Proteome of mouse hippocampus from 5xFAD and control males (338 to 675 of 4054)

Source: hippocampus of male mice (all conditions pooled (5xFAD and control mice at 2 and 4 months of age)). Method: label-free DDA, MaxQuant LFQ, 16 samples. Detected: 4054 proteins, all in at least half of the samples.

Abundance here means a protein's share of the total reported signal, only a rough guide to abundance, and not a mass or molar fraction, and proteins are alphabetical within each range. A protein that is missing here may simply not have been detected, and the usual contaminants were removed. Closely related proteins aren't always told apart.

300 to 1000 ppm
Aak1 AP2-associated protein kinase 1
Aars1 Alanine--tRNA ligase, cytoplasmic
Acadl Long-chain specific acyl-CoA dehydrogenase, mitochondrial
Acly ATP-citrate synthase
Actr1a Alpha-centractin
Ak1 Adenylate kinase isoenzyme 1
Akr1a1 Aldo-keto reductase family 1 member A1
Aldh1l1 Cytosolic 10-formyltetrahydrofolate dehydrogenase
Aldh2 Aldehyde dehydrogenase, mitochondrial
Ank3 Ankyrin 3, epithelial
Anks1b Ankyrin repeat and sterile alpha motif domain containing 1B
Anxa6 Annexin
Ap2s1 AP-2 complex subunit sigma
Ap3b2 AP-3 complex subunit beta-2
Ap3d1 AP-3 complex subunit delta-1
App Amyloid-beta precursor protein
Arhgdia Rho GDP-dissociation inhibitor 1
Arpc3 Actin-related protein 2/3 complex subunit 3
Atp5f1d ATP synthase F(1) complex subunit delta, mitochondrial
Atp5mc1/Atp5mc3/Atp5mc2 ATP synthase F(0) complex subunit C1, mitochondrial
Atp5mg ATP synthase F(0) complex subunit g, mitochondrial
Atp5pf ATP synthase peripheral stalk subunit F6, mitochondrial
Atp6v0c V-type proton ATPase 16 kDa proteolipid subunit c
Atp6v1d V-type proton ATPase subunit D
Atp6v1f V-type proton ATPase subunit F
Atp6v1g2 V-type proton ATPase subunit G 2
Atp8a1 Phospholipid-transporting ATPase IA
Auh Methylglutaconyl-CoA hydratase, mitochondrial
Baiap2 BAR/IMD domain-containing adapter protein 2
Bcan Brevican core protein
Bsg Basigin
Cadm3 Cell adhesion molecule 3
Calb1 Calbindin
Cap2 Adenylyl cyclase-associated protein 2
Cbr1 Carbonyl reductase [NADPH] 1
Cct3 T-complex protein 1 subunit gamma
Cct5 T-complex protein 1 subunit epsilon
Cct6a T-complex protein 1 subunit zeta
Cct7 T-complex protein 1 subunit eta
Cdc42 Cell division control protein 42 homolog
Chchd6 MICOS complex subunit Mic25
Clasp2 CLIP-associating protein 2
Cltb Clathrin light chain B
Coro1c Coronin-1C
Cotl1 Coactosin-like protein
Cox6a1 Cytochrome c oxidase subunit 6A1, mitochondrial
Cox6b1 Cytochrome c oxidase subunit 6B1
Cpe Carboxypeptidase E
Cplx1 Complexin-1
Csrp1 Cysteine and glycine-rich protein 1
Ctbp1 C-terminal-binding protein 1
Ctnna2 Catenin alpha-2
Ctnnb1 Catenin beta-1
Cyc1 Cytochrome c1, heme protein, mitochondrial
Cyrib CYFIP-related Rac1 interactor B
Dars1 Aspartate--tRNA ligase, cytoplasmic
Dbi Acyl-CoA-binding protein
Dclk1 Serine/threonine-protein kinase DCLK1
Dctn1 Dynactin subunit 1
Dctn2 Dynactin subunit 2
Ddah1 N(G),N(G)-dimethylarginine dimethylaminohydrolase 1
Ddx5 Probable ATP-dependent RNA helicase DDX5
Dlg3 Disks large homolog 3
Dmtn Dematin
Dnajc6 Auxilin
Dpysl4 Dihydropyrimidinase-related protein 4
Dstn Destrin
Dync1li1 Cytoplasmic dynein 1 light intermediate chain 1
Dynll2 Dynein light chain 2, cytoplasmic
Eef1g Elongation factor 1-gamma
Efhd2 EF-hand domain-containing protein D2
Ehd3 EH domain-containing protein 3
Eif5a Eukaryotic translation initiation factor 5A-1
Epb41l2 Band 4.1-like protein 2
Erc2 ERC protein 2
Ezr Ezrin
Fabp3 Fatty acid-binding protein, heart
Fkbp1a Peptidyl-prolyl cis-trans isomerase FKBP1A
Gad2 Glutamate decarboxylase 2
Gar1 H/ACA ribonucleoprotein complex subunit 1
Gda Guanine deaminase
Git1 ARF GTPase-activating protein GIT1
Gja1 Gap junction alpha-1 protein
Glo1 Lactoylglutathione lyase
Gm20425
Gng2 Guanine nucleotide-binding protein G(I)/G(S)/G(O) subunit gamma-2
Gpd1 Glycerol-3-phosphate dehydrogenase [NAD(+)], cytoplasmic
Gpd1l Glycerol-3-phosphate dehydrogenase 1-like protein
Gphn Gephyrin
Gpm6b Neuronal membrane glycoprotein M6-b
Gria1 Glutamate receptor
Grin1 Glutamate receptor ionotropic, NMDA 1
Grin2b Glutamate receptor ionotropic, NMDA 2B
H1-0 Histone H1.0
H1-3 Histone H1.3
Hadha Trifunctional enzyme subunit alpha, mitochondrial
Hapln1 Hyaluronan and proteoglycan link protein 1
Hint1 Adenosine 5'-monophosphoramidase HINT1
Hmgb1 High mobility group protein B1
Hnrnpa1 Heterogeneous nuclear ribonucleoprotein A1
Hnrnpd Heterogeneous nuclear ribonucleoprotein D0
Hnrnph1 Heterogeneous nuclear ribonucleoprotein H
Hnrnpl Heterogeneous nuclear ribonucleoprotein L
Hnrnpm Heterogeneous nuclear ribonucleoprotein M
Hnrnpu Heterogeneous nuclear ribonucleoprotein U
Homer1 Homer protein homolog 1
Hsp90b1 Endoplasmin
Hspa4l Heat shock 70 kDa protein 4L
Igsf8 Immunoglobulin superfamily member 8
Iqsec1 IQ motif and SEC7 domain-containing protein 1
Kif5c Kinesin heavy chain isoform 5C
Kpnb1 Importin subunit beta-1
Lasp1 LIM and SH3 domain protein 1
Lgi1 Leucine-rich glioma-inactivated protein 1
Lin7a Protein lin-7 homolog A
Lmna Prelamin-A/C
Lmnb1 Lamin-B1
Lrp1 Prolow-density lipoprotein receptor-related protein 1
Ly6h Lymphocyte antigen 6H
Macf1 Microtubule-actin cross-linking factor 1, isoforms 1/2/3/4
Mag Myelin-associated glycoprotein
Mapre3 Microtubule-associated protein RP/EB family member 3
Marcks Myristoylated alanine-rich C-kinase substrate
Mgll Monoglyceride lipase
Mog Myelin-oligodendrocyte glycoprotein
Myh9 Myosin-9
Myo18a Unconventional myosin-XVIIIa
Napa Alpha-soluble NSF attachment protein
Napg Gamma-soluble NSF attachment protein
Nbea Neurobeachin
Ncl Nucleolin
Ndufa10 NADH dehydrogenase [ubiquinone] 1 alpha subcomplex subunit 10, mitochondrial
Ndufa2 NADH dehydrogenase [ubiquinone] 1 alpha subcomplex subunit 2
Ndufs2 NADH dehydrogenase [ubiquinone] iron-sulfur protein 2, mitochondrial
Ndufs3 NADH dehydrogenase [ubiquinone] iron-sulfur protein 3, mitochondrial
Ndufv1 NADH dehydrogenase [ubiquinone] flavoprotein 1, mitochondrial
Nherf1 Na(+)/H(+) exchange regulatory cofactor NHE-RF1
Nrcam Neuronal cell adhesion molecule
Nrgn Neurogranin
Ogdhl 2-oxoglutarate dehydrogenase-like, mitochondrial
Ola1 Obg-like ATPase 1
Otub1 Ubiquitin thioesterase OTUB1
Pabpc1 Polyadenylate-binding protein 1
Pafah1b1 Platelet-activating factor acetylhydrolase IB subunit beta
Palm Paralemmin-1
Park7 Parkinson disease protein 7 homolog
Pcbp2 Poly(rC)-binding protein 2
Pcmt1 Protein-L-isoaspartate(D-aspartate) O-methyltransferase
Pcx Pyruvate carboxylase
Pde2a cGMP-dependent 3',5'-cyclic phosphodiesterase
Pdxk Pyridoxal kinase
Pfn1 Profilin-1
Pfn2 Profilin-2
Pgm1 Phosphoglucomutase-1
Pgm2l1 Glucose 1,6-bisphosphate synthase
Phb1 Prohibitin 1
Phf24 PHD finger protein 24
Phgdh D-3-phosphoglycerate dehydrogenase
Phyhip Phytanoyl-CoA hydroxylase-interacting protein
Phyhipl Phytanoyl-CoA hydroxylase-interacting protein-like
Pi4ka Phosphatidylinositol 4-kinase alpha
Pip5k1c Phosphatidylinositol 4-phosphate 5-kinase type-1 gamma
Pitpna Phosphatidylinositol transfer protein alpha isoform
Ppfia3 Liprin-alpha-3
Ppm1e Protein phosphatase 1E
Ppp1r9b Neurabin-2
Ppp2ca Serine/threonine-protein phosphatase 2A catalytic subunit alpha isoform
Ppp2r2a Serine/threonine-protein phosphatase 2A 55 kDa regulatory subunit B alpha isoform
Prdx3 Thioredoxin-dependent peroxide reductase, mitochondrial
Prkacb cAMP-dependent protein kinase catalytic subunit beta
Prkca Protein kinase C
Prkce Protein kinase C epsilon type
Prrt2 Proline-rich transmembrane protein 2
Psap Prosaposin
Psma1 Proteasome subunit alpha type-1
Psmd2 26S proteasome non-ATPase regulatory subunit 2
Ptk2b Protein-tyrosine kinase 2-beta
Qdpr Dihydropteridine reductase
Rab11b Ras-related protein Rab-11B
Rab14 Ras-related protein Rab-14
Rab2a Ras-related protein Rab-2A
Rap1a Ras-related protein Rap-1A
Rhob Rho-related GTP-binding protein RhoB
Rock2 Rho-associated protein kinase 2
Rph3a Rabphilin-3A
Rpl3 Large ribosomal subunit protein uL3
Rpl5 Large ribosomal subunit protein uL18
Rpl6 Large ribosomal subunit protein eL6
Rps16 Small ribosomal subunit protein uS9
Rps3 Small ribosomal subunit protein uS3
Rps3a Small ribosomal subunit protein eS1
Rps4x Small ribosomal subunit protein eS4
Ryr2 Ryanodine receptor 2
Scamp1 Secretory carrier-associated membrane protein 1
Scrn1 Secernin-1
Sdhb Succinate dehydrogenase [ubiquinone] iron-sulfur subunit, mitochondrial
Septin8 Septin-8
Septin9 Septin-9
Sfpq Splicing factor, proline- and glutamine-rich
Sfxn3 Sideroflexin-3
Sh3bgrl3 SH3 domain-binding glutamic acid-rich-like protein 3
Sh3glb2 Endophilin-B2
Slc4a4 Anion exchange protein
Sptb Spectrin beta chain, erythrocytic
Stmn1 Stathmin
Stx1a Syntaxin-1A
Sv2b Synaptic vesicle glycoprotein 2B
Tagln3 Transgelin-3
Taldo1 Transaldolase
Tcp1 T-complex protein 1 subunit alpha
Tln2 Talin-2
Tomm70 Mitochondrial import receptor subunit TOM70
Tpm1 Tropomyosin alpha-1 chain
Tpt1 Translationally-controlled tumor protein
Txn Thioredoxin
Ube2n Ubiquitin-conjugating enzyme E2 N
Ugp2 UTP--glucose-1-phosphate uridylyltransferase
Uqcrb Cytochrome b-c1 complex subunit 7
Uqcrh Cytochrome b-c1 complex subunit 6, mitochondrial
Uqcrq Cytochrome b-c1 complex subunit 8
Usp5 Ubiquitin carboxyl-terminal hydrolase 5
Vim Vimentin
Wasf1 Actin-binding protein WASF1

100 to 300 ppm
Abr Active breakpoint cluster region-related protein
Acsl6 Long-chain-fatty-acid--CoA ligase 6
Add3 Gamma-adducin
Agap2 Arf-GAP with GTPase, ANK repeat and PH domain-containing protein 2
Ahcy Adenosylhomocysteinase
Akap5 A-kinase anchor protein 5
Akr1b1 Aldo-keto reductase family 1 member B1
Anp32a Acidic leucine-rich nuclear phosphoprotein 32 family member A
Anxa5 Annexin A5
Anxa7 Annexin A7
Ap1b1 AP-1 complex subunit beta-1
Arhgef2 Rho guanine nucleotide exchange factor 2
Arpc5 Actin-related protein 2/3 complex subunit 5
Asrgl1 Isoaspartyl peptidase/L-asparaginase
Atl1 Atlastin-1
Bcas1 Breast carcinoma-amplified sequence 1 homolog
Bdh1 D-beta-hydroxybutyrate dehydrogenase, mitochondrial
Cacng8 Voltage-dependent calcium channel gamma-8 subunit
Cadm2 Cell adhesion molecule 2
Caskin1 Caskin-1
Cfl2 Cofilin-2
Chchd3 MICOS complex subunit Mic19
Cntnap1 Contactin-associated protein 1
Cox7a2 Cytochrome c oxidase subunit 7A2, mitochondrial
Csnk2a1 Casein kinase II subunit alpha
Ctnnd2 Catenin delta-2
Ddb1 DNA damage-binding protein 1
Ddx1 ATP-dependent RNA helicase DDX1
Ddx39b Spliceosome RNA helicase Ddx39b
Dhx9 ATP-dependent RNA helicase A
Diaph2 Protein diaphanous homolog 2
Dlg1 Discs large MAGUK scaffold protein 1
Dnaja1 DnaJ homolog subfamily A member 1
Dnm2 Dynamin-2
Eif3a Eukaryotic translation initiation factor 3 subunit A
Eif4b Eukaryotic translation initiation factor 4B
Etfa Electron transfer flavoprotein subunit alpha, mitochondrial
Fbxo41 F-box only protein 41
Flot1 Flotillin-1
G3bp2 Ras GTPase-activating protein-binding protein 2
Ganab Neutral alpha-glucosidase AB
Glod4 Glyoxalase domain-containing protein 4
Gsk3b Glycogen synthase kinase-3 beta
Hnrnpc Heterogeneous nuclear ribonucleoproteins C1/C2
Hpcal4 Hippocalcin-like protein 4
Idh1 Isocitrate dehydrogenase [NADP] cytoplasmic
Impa1 Inositol monophosphatase 1
Itpka Inositol-trisphosphate 3-kinase A
Kcnab2 Voltage-gated potassium channel subunit beta-2
Kiaa1671 Uncharacterized protein KIAA1671
Kif21a Kinesin-like protein KIF21A
Kif2a Kinesin-like protein KIF2A
Lap3 Cytosol aminopeptidase
Letm1 Mitochondrial proton/calcium exchanger protein
Madd MAP kinase-activating death domain protein
Mapre2 Microtubule-associated protein RP/EB family member 2
Me3 NADP-dependent malic enzyme, mitochondrial
Mpp2 MAGUK p55 subfamily member 2
Mtch2 Mitochondrial carrier homolog 2
Mtpn Myotrophin
Ndufa13 NADH dehydrogenase [ubiquinone] 1 alpha subcomplex subunit 13
Ndufc2 NADH dehydrogenase [ubiquinone] 1 subunit C2
Ndufs5 NADH dehydrogenase [ubiquinone] iron-sulfur protein 5
Ndufs6 NADH dehydrogenase [ubiquinone] iron-sulfur protein 6, mitochondrial
Nipsnap1 Protein NipSnap homolog 1
Nme1 Nucleoside diphosphate kinase A
Nono Non-POU domain-containing octamer-binding protein
Npm1 Nucleophosmin
Nrxn1 Neurexin-1
Nsfl1c NSFL1 cofactor p47
Ogt UDP-N-acetylglucosamine--peptide N-acetylglucosaminyltransferase 110 kDa subunit
P4hb Protein disulfide-isomerase
Pak1 Serine/threonine-protein kinase PAK 1
Pcdh1 Protocadherin 1
Pdxp Chronophin
Pea15 Astrocytic phosphoprotein PEA-15
Plppr4 Phospholipid phosphatase-related protein type 4
Ppid Peptidyl-prolyl cis-trans isomerase D
Ppp3cb Serine/threonine-protein phosphatase 2B catalytic subunit beta isoform
Ppp5c Serine/threonine-protein phosphatase 5
Prnp Major prion protein
Psat1 Phosphoserine aminotransferase
Ptms Parathymosin
Rala Ras-related protein Ral-A
Rasal1 RasGAP-activating-like protein 1
Rbmxl1 RNA binding motif protein, X-linked-like-1
Reep5 Receptor expression-enhancing protein 5
Rpl10a Large ribosomal subunit protein uL1
Rpl4 Large ribosomal subunit protein uL4
Rpl7 Large ribosomal subunit protein uL30
Rpl7a Large ribosomal subunit protein eL8
Rplp2 Large ribosomal subunit protein P2
Rps10 Small ribosomal subunit protein eS10
Rps2 Small ribosomal subunit protein uS5
Rps6 Small ribosomal subunit protein eS6
Rps9 Small ribosomal subunit protein uS4
Rufy3 Protein RUFY3
Sbf1 Myotubularin-related protein 5
Scn2a Sodium channel protein type 2 subunit alpha
Septin6 Septin-6
Sfxn5 Sideroflexin-5
Sgip1 SH3-containing GRB2-like protein 3-interacting protein 1
Shank1 SH3 and multiple ankyrin repeat domains protein 1
Skp1 S-phase kinase-associated protein 1
Slc32a1 Vesicular inhibitory amino acid transporter
Slc8a1 Sodium/calcium exchanger 1
Snd1 Staphylococcal nuclease domain-containing protein 1
Srr Serine racemase
Tmod2 Tropomodulin-2
Tnik Traf2 and NCK-interacting protein kinase
Tpp2 Tripeptidyl-peptidase 2
Trim2 Tripartite motif-containing protein 2
Usp9x Ubiquitin carboxyl-terminal hydrolase 9X
Vapb Vesicle-associated membrane protein-associated protein B
Vcl Vinculin